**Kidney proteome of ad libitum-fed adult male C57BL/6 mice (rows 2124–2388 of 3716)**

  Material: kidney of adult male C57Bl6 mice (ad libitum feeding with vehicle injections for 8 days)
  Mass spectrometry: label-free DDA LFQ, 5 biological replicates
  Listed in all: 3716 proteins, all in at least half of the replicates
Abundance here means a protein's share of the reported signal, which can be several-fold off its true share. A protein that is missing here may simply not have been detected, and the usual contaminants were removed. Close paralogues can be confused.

Osbpl6 (Oxysterol-binding protein-related protein 6) [Q8BXR9]: 29 ppm; Mrpl45 (Large ribosomal subunit protein mL45) [Q9D0Q7]: 29 ppm; Col15a1 (Collagen alpha-1(XV) chain) [O35206]: 29 ppm; Ccdc51 (Mitochondrial potassium channel) [Q3URS9]: 29 ppm; Cul4a (Cullin-4A) [Q3TCH7]: 29 ppm; Macroh2a2 (Core histone macro-H2A.2) [Q8CCK0]: 29 ppm; Gatd1 (Glutamine amidotransferase-like class 1 domain-containing protein 1) [Q8BFQ8]: 29 ppm; Tom1l2 (TOM1-like protein 2) [Q5SRX1]: 29 ppm; Tsg101 (Tumor susceptibility gene 101 protein) [Q61187]: 29 ppm; Vps35l (VPS35 endosomal protein-sorting factor-like) [Q8BWQ6]: 29 ppm; Arhgef12 (Rho guanine nucleotide exchange factor 12) [Q8R4H2]: 29 ppm; Wdr77 (Methylosome protein WDR77) [Q99J09]: 29 ppm; Setd3 (Actin-histidine N-methyltransferase) [Q91WC0]: 28 ppm; Arl1 (ADP-ribosylation factor-like protein 1) [P61211]: 28 ppm; Faf2 (FAS-associated factor 2) [Q3TDN2]: 28 ppm; Kpna4 (Importin subunit alpha-3) [O35343]: 28 ppm; Xpnpep3 (Xaa-Pro aminopeptidase 3) [B7ZMP1]: 28 ppm.
Ube3a (Ubiquitin-protein ligase E3A) [O08759]: 28 ppm; Mtor (Serine/threonine-protein kinase mTOR) [Q9JLN9]: 28 ppm; Mtch1 (Mitochondrial carrier homolog 1) [Q791T5]: 28 ppm; Sec22b (Vesicle-trafficking protein SEC22b) [O08547]: 28 ppm; Galc (Galactocerebrosidase) [P54818]: 28 ppm; Sar1a (Small COPII coat GTPase SAR1A) [P36536]: 28 ppm; Gnaq (Guanine nucleotide-binding protein G(q) subunit alpha) [P21279]: 28 ppm; Snrpc (U1 small nuclear ribonucleoprotein C) [Q62241]: 28 ppm; Cpsf6 (Cleavage and polyadenylation specificity factor subunit 6) [Q6NVF9]: 28 ppm; Rragc (Ras-related GTP-binding protein C) [Q99K70]: 28 ppm; Slc5a12 (Sodium-coupled monocarboxylate transporter 2) [Q49B93]: 28 ppm; Uba5 (Ubiquitin-like modifier-activating enzyme 5) [Q8VE47]: 28 ppm; Prpsap2 (Phosphoribosyl pyrophosphate synthase-associated protein 2) [Q8R574]: 28 ppm; Sumo3 (Small ubiquitin-related modifier 3) [Q9Z172]: 28 ppm; Mrpl22 (Large ribosomal subunit protein uL22m) [Q8BU88]: 28 ppm; Prpf31 (U4/U6 small nuclear ribonucleoprotein Prp31) [Q8CCF0]: 28 ppm; Tmem11 (Transmembrane protein 11, mitochondrial) [Q8BK08]: 28 ppm.
Snu13 (NHP2-like protein 1) [Q9D0T1]: 28 ppm; Pafah1b3 (Platelet-activating factor acetylhydrolase IB subunit alpha1) [Q61205]: 28 ppm; Man2a1 (Alpha-mannosidase 2) [P27046]: 27 ppm; Uchl5 (Ubiquitin carboxyl-terminal hydrolase isozyme L5) [Q9WUP7]: 27 ppm; Eps8 (Epidermal growth factor receptor kinase substrate 8) [Q08509]: 27 ppm; Pex11b (Peroxisomal membrane protein 11B) [Q9Z210]: 27 ppm; Ptgr1 (Prostaglandin reductase 1) [Q91YR9]: 27 ppm; Prodh2 (Hydroxyproline dehydrogenase) [Q8VCZ9]: 27 ppm; Alyref (THO complex subunit 4) [O08583]: 27 ppm; Eif2b2 (Translation initiation factor eIF2B subunit beta) [Q99LD9]: 27 ppm; Mfn2 (Mitofusin-2) [Q80U63]: 27 ppm; Exoc4 (Exocyst complex component 4) [O35382]: 27 ppm; Galt (Galactose-1-phosphate uridylyltransferase) [Q03249]: 27 ppm; Arhgef16 (Rho guanine nucleotide exchange factor 16) [Q3U5C8]: 27 ppm; Pfdn5 (Prefoldin subunit 5) [Q9WU28]: 27 ppm; Stx12 (Syntaxin-12) [Q9ER00]: 27 ppm; Itih1 (Inter-alpha-trypsin inhibitor heavy chain H1) [Q61702]: 27 ppm.
Ddx46 (Probable ATP-dependent RNA helicase DDX46) [Q569Z5]: 27 ppm; Mrpl15 (Large ribosomal subunit protein uL15m) [Q9CPR5]: 27 ppm; Mgst1 (Microsomal glutathione S-transferase 1) [Q91VS7]: 27 ppm; Pds5a (Sister chromatid cohesion protein PDS5 homolog A) [Q6A026]: 27 ppm; Arfgap2 (ADP-ribosylation factor GTPase-activating protein 2) [Q99K28]: 27 ppm; Mrpl28 (Large ribosomal subunit protein bL28m) [Q9D1B9]: 27 ppm; Rprd1b (Regulation of nuclear pre-mRNA domain-containing protein 1B) [Q9CSU0]: 27 ppm; Cpne1 (Copine-1) [Q8C166]: 27 ppm; S100a8 (Protein S100-A8) [P27005]: 27 ppm; Usp19 (Ubiquitin carboxyl-terminal hydrolase 19) [Q3UJD6]: 27 ppm; Prune1 (Exopolyphosphatase PRUNE1) [Q8BIW1]: 27 ppm; Fgf1 (Fibroblast growth factor 1) [P61148]: 27 ppm; Acaca (Acetyl-CoA carboxylase 1) [Q5SWU9]: 27 ppm; Pdlim1 (PDZ and LIM domain protein 1) [O70400]: 27 ppm; Crkl (Crk-like protein) [P47941]: 27 ppm; H2-D1 (H-2 class I histocompatibility antigen, D-B alpha chain) [P01899]: 27 ppm; Pts (6-pyruvoyl tetrahydrobiopterin synthase) [Q9R1Z7]: 27 ppm.
Usp15 (Ubiquitin carboxyl-terminal hydrolase 15) [Q8R5H1]: 27 ppm; Nmnat3 (Nicotinamide/nicotinic acid mononucleotide adenylyltransferase 3) [Q99JR6]: 26 ppm; Rassf8 (Ras association domain-containing protein 8) [Q8CJ96]: 26 ppm; Snrnp40 (U5 small nuclear ribonucleoprotein 40 kDa protein) [Q6PE01]: 26 ppm; Stk39 (STE20/SPS1-related proline-alanine-rich protein kinase) [Q9Z1W9]: 26 ppm; Rbpms (RNA-binding protein with multiple splicing) [Q9WVB0]: 26 ppm; Exoc7 (Exocyst complex component 7) [O35250]: 26 ppm; Mrpl40 (Large ribosomal subunit protein mL40) [Q9Z2Q5]: 26 ppm; Cgn (Cingulin) [P59242]: 26 ppm; Snx18 (Sorting nexin-18) [Q91ZR2]: 26 ppm; Uba6 (Ubiquitin-like modifier-activating enzyme 6) [Q8C7R4]: 26 ppm; Dhdh (Trans-1,2-dihydrobenzene-1,2-diol dehydrogenase) [Q9DBB8]: 26 ppm; Thbs1 (Thrombospondin-1) [P35441]: 26 ppm; Psmf1 (Proteasome inhibitor PI31 subunit) [Q8BHL8]: 26 ppm; Folr1 (Folate receptor alpha) [P35846]: 26 ppm; Cnn2 (Calponin-2) [Q08093]: 26 ppm; Synpo (Synaptopodin) [Q8CC35]: 26 ppm.
Ipo5 (Importin-5) [Q8BKC5]: 26 ppm; Adck1 (AarF domain-containing protein kinase 1) [Q9D0L4]: 26 ppm; Ces1e (Carboxylesterase 1E) [Q64176]: 26 ppm; Txlna (Alpha-taxilin) [Q6PAM1]: 26 ppm; Brcc3 (Lys-63-specific deubiquitinase BRCC36) [P46737]: 26 ppm; Slc6a20b (Sodium- and chloride-dependent transporter XTRP3B) [O88575]: 26 ppm; Hsd11b1 (11-beta-hydroxysteroid dehydrogenase 1) [P50172]: 26 ppm; Ivns1abp (Influenza virus NS1A-binding protein homolog) [Q920Q8]: 26 ppm; Mrps11 (Small ribosomal subunit protein uS11m) [Q9DCA2]: 26 ppm; Czib (CXXC motif containing zinc binding protein) [Q8BHG2]: 26 ppm; Usp4 (Ubiquitin carboxyl-terminal hydrolase 4) [P35123]: 26 ppm; Cul2 (Cullin-2) [Q9D4H8]: 26 ppm; Mrpl38 (Large ribosomal subunit protein mL38) [Q8K2M0]: 26 ppm; Pdlim2 (PDZ and LIM domain protein 2) [Q8R1G6]: 26 ppm; S100a9 (Protein S100-A9) [P31725]: 25 ppm; Irgm1 (Immunity-related GTPase family M protein 1) [Q60766]: 25 ppm; Slc2a2 (Solute carrier family 2, facilitated glucose transporter member 2) [P14246]: 25 ppm.
Ppp6c (Serine/threonine-protein phosphatase 6 catalytic subunit) [Q9CQR6]: 25 ppm; Chpt1 (Cholinephosphotransferase 1) [Q8C025]: 25 ppm; Fkbp8 (Peptidyl-prolyl cis-trans isomerase FKBP8) [O35465]: 25 ppm; Arl6ip1 (ADP-ribosylation factor-like protein 6-interacting protein 1) [Q9JKW0]: 25 ppm; Agpat3 (1-acyl-sn-glycerol-3-phosphate acyltransferase gamma) [Q9D517]: 25 ppm; Pgpep1 (Pyroglutamyl-peptidase 1) [Q9ESW8]: 25 ppm; Prrc2a (Protein PRRC2A) [Q7TSC1]: 25 ppm; Golga2 (Golgin subfamily A member 2) [Q921M4]: 25 ppm; Prcp (Lysosomal Pro-X carboxypeptidase) [Q7TMR0]: 25 ppm; Csnk2a2 (Casein kinase II subunit alpha') [O54833]: 25 ppm; Casp8 (Caspase-8) [O89110]: 25 ppm; Mrrf (Ribosome-recycling factor, mitochondrial) [Q9D6S7]: 25 ppm; Acbd5 (Acyl-CoA-binding domain-containing protein 5) [Q5XG73]: 25 ppm; Gripap1 (GRIP1-associated protein 1) [Q8VD04]: 25 ppm; Niban1 (Protein Niban 1) [Q3UW53]: 25 ppm; Strn3 (Striatin-3) [Q9ERG2]: 25 ppm; Amn (Protein amnionless) [Q99JB7]: 25 ppm.
Atp6v0d2 (V-type proton ATPase subunit d 2) [Q80SY3]: 25 ppm; Gm11992 (Uncharacterized protein C7orf57 homolog) [Q5SS90]: 25 ppm; Nisch (Nischarin) [Q80TM9]: 25 ppm; Vac14 (Protein VAC14 homolog) [Q80WQ2]: 25 ppm; Mrps25 (Small ribosomal subunit protein mS25) [Q9D125]: 25 ppm; Ace2 (Angiotensin-converting enzyme 2) [Q8R0I0]: 25 ppm; Man2b1 (Lysosomal alpha-mannosidase) [O09159]: 25 ppm; Supv3l1 (ATP-dependent RNA helicase SUPV3L1, mitochondrial) [Q80YD1]: 25 ppm; Anp32e (Acidic leucine-rich nuclear phosphoprotein 32 family member E) [P97822]: 25 ppm; Slc30a5 (Proton-coupled zinc antiporter SLC30A5) [Q8R4H9]: 25 ppm; Pdcd5 (Programmed cell death protein 5) [P56812]: 25 ppm; Rbks (Ribokinase) [Q8R1Q9]: 25 ppm; H2az2/H2az1 (Histone H2A.V) [Q3THW5]: 25 ppm; Abcb6 (ATP-binding cassette sub-family B member 6) [Q9DC29]: 25 ppm; Tmem30a (Cell cycle control protein 50A) [Q8VEK0]: 25 ppm; Slc5a10 (Sodium/mannose cotransporter SLC5A10) [Q5SWY8]: 25 ppm; Gna13 (Guanine nucleotide-binding protein subunit alpha-13) [P27601]: 25 ppm.
Nucb2 (Nucleobindin-2) [P81117]: 25 ppm; Grb2 (Growth factor receptor-bound protein 2) [Q60631]: 25 ppm; Cmc2 (COX assembly mitochondrial protein 2 homolog) [Q8K199]: 25 ppm; Tor1aip1 (Torsin-1A-interacting protein 1) [Q921T2]: 25 ppm; Ddx19a (ATP-dependent RNA helicase DDX19A) [Q61655]: 25 ppm; Srsf10 (Serine/arginine-rich splicing factor 10) [Q9R0U0]: 25 ppm; Nans (N-acetylneuraminate-9-phosphate synthase) [Q99J77]: 24 ppm; Flad1 (FAD synthase) [Q8R123]: 24 ppm; Usp47 (Ubiquitin carboxyl-terminal hydrolase 47) [Q8BY87]: 24 ppm; Lgals3 (Galectin-3) [P16110]: 24 ppm; Pex11a (Peroxisomal membrane protein 11A) [Q9Z211]: 24 ppm; Commd3 (COMM domain-containing protein 3) [Q63829]: 24 ppm; Mrpl1 (Large ribosomal subunit protein uL1m) [Q99N96]: 24 ppm; Hscb (Iron-sulfur cluster co-chaperone protein HscB) [Q8K3A0]: 24 ppm; Srsf5 (Serine/arginine-rich splicing factor 5) [O35326]: 24 ppm; Ykt6 (Synaptobrevin homolog YKT6) [Q9CQW1]: 24 ppm; Klhdc7a (Kelch domain-containing protein 7A) [A2APT9]: 24 ppm.
Phgdh (D-3-phosphoglycerate dehydrogenase) [Q61753]: 24 ppm; Hdhd5 (Haloacid dehalogenase-like hydrolase domain-containing 5) [Q91WM2]: 24 ppm; Mcts1/Mcts2 (Malignant T-cell-amplified sequence 1) [Q9DB27]: 24 ppm; Akap8 (A-kinase anchor protein 8) [Q9DBR0]: 24 ppm; Mrpl53 (Large ribosomal subunit protein mL53) [Q9D1H8]: 24 ppm; Ranbp3 (Ran-binding protein 3) [Q9CT10]: 24 ppm; Eef1e1 (Eukaryotic translation elongation factor 1 epsilon-1) [Q9D1M4]: 24 ppm; Btf3 (Transcription factor BTF3) [Q64152]: 24 ppm; Tns3 (Tensin-3) [Q5SSZ5]: 24 ppm; Gnpnat1 (Glucosamine 6-phosphate N-acetyltransferase) [Q9JK38]: 24 ppm; Hook1 (Protein Hook homolog 1) [Q8BIL5]: 24 ppm; Pex16 (Peroxisomal membrane protein PEX16) [Q91XC9]: 24 ppm; Nop58 (Nucleolar protein 58) [Q6DFW4]: 24 ppm; Ndufaf1 (Complex I intermediate-associated protein 30, mitochondrial) [Q9CWX2]: 24 ppm; Pecam1 (Platelet endothelial cell adhesion molecule) [Q08481]: 24 ppm; Mdp1 (Magnesium-dependent phosphatase 1) [Q9D967]: 24 ppm; Tspan8 (Tetraspanin-8) [Q8R3G9]: 24 ppm.
Mrpl3 (Large ribosomal subunit protein uL3m) [Q99N95]: 24 ppm; Bcs1l (Mitochondrial chaperone BCS1) [Q9CZP5]: 24 ppm; Tom1 (Target of Myb1 membrane trafficking protein) [O88746]: 24 ppm; Timm29 (Mitochondrial import inner membrane translocase subunit Tim29) [Q8BGX2]: 23 ppm; Sh3bgrl2 (SH3 domain-binding glutamic acid-rich-like protein 2) [Q8BG73]: 23 ppm; Pdcd10 (Programmed cell death protein 10) [Q8VE70]: 23 ppm; Septin8 (Septin-8) [Q8CHH9]: 23 ppm; Actl6a (Actin-like protein 6A) [Q9Z2N8]: 23 ppm; Ubxn4 (UBX domain-containing protein 4) [Q8VCH8]: 23 ppm; Pin1 (Peptidyl-prolyl cis-trans isomerase NIMA-interacting 1) [Q9QUR7]: 23 ppm; Sf3b5 (Splicing factor 3B subunit 5) [Q923D4]: 23 ppm; Dtymk (Thymidylate kinase) [P97930]: 23 ppm; Prpsap1 (Phosphoribosyl pyrophosphate synthase-associated protein 1) [Q9D0M1]: 23 ppm; Cert1 (Ceramide transfer protein) [Q9EQG9]: 23 ppm; Mcrip2 (MAPK regulated corepressor interacting protein 2) [Q9CQB2]: 23 ppm; Commd9 (COMM domain-containing protein 9) [Q8K2Q0]: 23 ppm; Mmaa (Methylmalonic aciduria type A homolog, mitochondrial) [Q8C7H1]: 23 ppm.
Xrcc5 (X-ray repair cross-complementing protein 5) [P27641]: 23 ppm; Stt3b (Dolichyl-diphosphooligosaccharide--protein glycosyltransferase subunit STT3B) [Q3TDQ1]: 23 ppm; Sars2 (Serine--tRNA ligase, mitochondrial) [Q9JJL8]: 23 ppm; Kpna3 (Importin subunit alpha-4) [O35344]: 23 ppm; Cox7a1 (Cytochrome c oxidase subunit 7A1, mitochondrial) [P56392]: 23 ppm; Snrpa1 (U2 small nuclear ribonucleoprotein A') [P57784]: 23 ppm; Plekhg3 (Pleckstrin homology domain-containing family G member 3) [Q4VAC9]: 23 ppm; Isoc2b (Isochorismatase domain-containing protein 2B) [Q9DCC7]: 23 ppm; Hmox2 (Heme oxygenase 2) [O70252]: 23 ppm; Slc6a18 (Sodium-dependent neutral amino acid transporter B(0)AT3) [O88576]: 23 ppm; Cfi (Complement factor I) [Q61129]: 23 ppm; Numb (Protein numb homolog) [Q9QZS3]: 23 ppm; Dst (Dystonin) [Q91ZU6]: 23 ppm; Ago1 (Protein argonaute-1) [Q8CJG1]: 23 ppm; Csnk2b (Casein kinase II subunit beta) [P67871]: 23 ppm; Rdh13 (Retinol dehydrogenase 13) [Q8CEE7]: 23 ppm; Flot1 (Flotillin-1) [O08917]: 22 ppm.
Coq4 (Ubiquinone biosynthesis protein COQ4 homolog, mitochondrial) [Q8BGB8]: 22 ppm; Ftcd (Formimidoyltransferase-cyclodeaminase) [Q91XD4]: 22 ppm; Ap3m1 (AP-3 complex subunit mu-1) [Q9JKC8]: 22 ppm; Serpina6 (Corticosteroid-binding globulin) [Q06770]: 22 ppm; Mindy2 (Ubiquitin carboxyl-terminal hydrolase MINDY-2) [Q6PDI6]: 22 ppm; Adam10 (Disintegrin and metalloproteinase domain-containing protein 10) [O35598]: 22 ppm; Erap1 (Endoplasmic reticulum aminopeptidase 1) [Q9EQH2]: 22 ppm; Inpp5f (Phosphatidylinositide phosphatase SAC2) [Q8CDA1]: 22 ppm; Limd1 (LIM domain-containing protein 1) [Q9QXD8]: 22 ppm; Mrpl21 (Large ribosomal subunit protein bL21m) [Q9D1N9]: 22 ppm; Ap2s1 (AP-2 complex subunit sigma) [P62743]: 22 ppm; Ptprf (Receptor-type tyrosine-protein phosphatase F) [A2A8L5]: 22 ppm; Gprc5c (G-protein coupled receptor family C group 5 member C) [Q8K3J9]: 22 ppm; Ado (2-aminoethanethiol dioxygenase) [Q6PDY2]: 22 ppm; Arid1a (AT-rich interactive domain-containing protein 1A) [A2BH40]: 22 ppm; Ppp3ca (Protein phosphatase 3 catalytic subunit alpha) [P63328]: 22 ppm; Acnat2 (Acyl-coenzyme A amino acid N-acyltransferase 2) [Q8BGG9]: 22 ppm.
Ccdc93 (Coiled-coil domain-containing protein 93) [Q7TQK5]: 22 ppm; Glmp (Glycosylated lysosomal membrane protein) [Q9JHJ3]: 22 ppm; Hacd3 (Very-long-chain (3R)-3-hydroxyacyl-CoA dehydratase 3) [Q8K2C9]: 22 ppm; Ssr4 (Translocon-associated protein subunit delta) [Q62186]: 22 ppm; Vps4a (Vacuolar protein sorting-associated protein 4A) [Q8VEJ9]: 22 ppm; Cav1 (Caveolin-1) [P49817]: 22 ppm; Ppp1cc (Serine/threonine-protein phosphatase PP1-gamma catalytic subunit) [P63087]: 22 ppm; Mrpl39 (Large ribosomal subunit protein mL39) [Q9JKF7]: 22 ppm; Znf207 (BUB3-interacting and GLEBS motif-containing protein ZNF207) [Q9JMD0]: 22 ppm; Ufc1 (Ubiquitin-fold modifier-conjugating enzyme 1) [Q9CR09]: 22 ppm; Araf (Serine/threonine-protein kinase A-Raf) [P04627]: 22 ppm; Slco1a1 (Solute carrier organic anion transporter family member 1A1) [Q9QXZ6]: 22 ppm; Gpc4 (Glypican-4) [P51655]: 22 ppm; Raly (RNA-binding protein Raly) [Q64012]: 22 ppm; Tiprl (TIP41-like protein) [Q8BH58]: 22 ppm; Itih5 (Inter-alpha-trypsin inhibitor heavy chain H5) [Q8BJD1]: 22 ppm; Slc10a2 (Ileal sodium/bile acid cotransporter) [P70172]: 22 ppm.
Fbxo22 (F-box only protein 22) [Q78JE5]: 22 ppm; Gmpr2 (GMP reductase 2) [Q99L27]: 22 ppm; Dnajc8 (DnaJ homolog subfamily C member 8) [Q6NZB0]: 22 ppm; Supt5h (Transcription elongation factor SPT5) [O55201]: 22 ppm; P03987 (Ig gamma-3 chain C region): 22 ppm; Synj2bp (Synaptojanin-2-binding protein) [Q9D6K5]: 22 ppm; Abcf1 (ATP-binding cassette sub-family F member 1) [Q6P542]: 22 ppm; Commd2 (COMM domain-containing protein 2) [Q8BXC6]: 22 ppm; Thap4 (Peroxynitrite isomerase THAP4) [Q6P3Z3]: 22 ppm; Rangap1 (Ran GTPase-activating protein 1) [P46061]: 22 ppm; Rpe (Ribulose-phosphate 3-epimerase) [Q8VEE0]: 22 ppm; Nup155 (Nuclear pore complex protein Nup155) [Q99P88]: 21 ppm; P01864 (Ig gamma-2A chain C region secreted form): 21 ppm; Pdia5 (Protein disulfide-isomerase A5) [Q921X9]: 21 ppm; Plcb1 (1-phosphatidylinositol 4,5-bisphosphate phosphodiesterase beta-1) [Q9Z1B3]: 21 ppm; C2cd2l (Phospholipid transfer protein C2CD2L) [Q80X80]: 21 ppm; Pxmp4 (Peroxisomal membrane protein 4) [Q9JJW0]: 21 ppm.
Afmid (Kynurenine formamidase) [Q8K4H1]: 21 ppm; Rcn2 (Reticulocalbin-2) [Q8BP92]: 21 ppm; Gatb (Glutamyl-tRNA(Gln) amidotransferase subunit B, mitochondrial) [Q99JT1]: 21 ppm; Exoc5 (Exocyst complex component 5) [Q3TPX4]: 21 ppm; Fam151a (Protein FAM151A) [Q8QZW3]: 21 ppm; Rcc2 (Protein RCC2) [Q8BK67]: 21 ppm; Ecm1 (Extracellular matrix protein 1) [Q61508]: 21 ppm; Dpysl3 (Dihydropyrimidinase-related protein 3) [Q62188]: 21 ppm; Mrpl13 (Large ribosomal subunit protein uL13m) [Q9D1P0]: 21 ppm; Ppp1r12c (Protein phosphatase 1 regulatory subunit 12C) [Q3UMT1]: 21 ppm.